## cas6f – CRISPR-associated endonuclease Cas6/Csy4 in Pseudomonas aeruginosa [Q02MM2]

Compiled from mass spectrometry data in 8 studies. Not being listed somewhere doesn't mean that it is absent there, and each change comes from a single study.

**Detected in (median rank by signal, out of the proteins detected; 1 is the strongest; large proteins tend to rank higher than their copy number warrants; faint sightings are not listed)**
cultured cells — rank 380 of 2700 (7 studies, 260 to 1000)
pellicle biofilm — rank 350 of 1800 (1 study)

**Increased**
6 h vs 1 h of growth [Pseudomonas aeruginosa PA14 liquid cultures]: 2.2x (n=4)

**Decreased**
3 h vs 1 h of growth [Pseudomonas aeruginosa PA14 liquid cultures]: 1.8x (n=4)